== Flavobacterium johnsoniae Fjoh_4929, Metallophosphoesterase ==

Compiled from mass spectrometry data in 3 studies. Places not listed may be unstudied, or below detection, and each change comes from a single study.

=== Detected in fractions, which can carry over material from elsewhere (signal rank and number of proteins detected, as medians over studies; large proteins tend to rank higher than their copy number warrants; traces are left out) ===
cultured cells, outer membrane [no. 51 of 1800 (1 study)]
cultured cells, membranes [no. 120 of 1800 (1 study)]
cultured cells, soluble fraction [no. 160 of 2400 (1 study)]

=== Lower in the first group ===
membranes of Flavobacterium johnsoniae UW101 bamA depletion strain grown in CYE medium; BamA depletion (aTC removed 6 h) vs BamA induced (with aTC): 4.2x (n=3)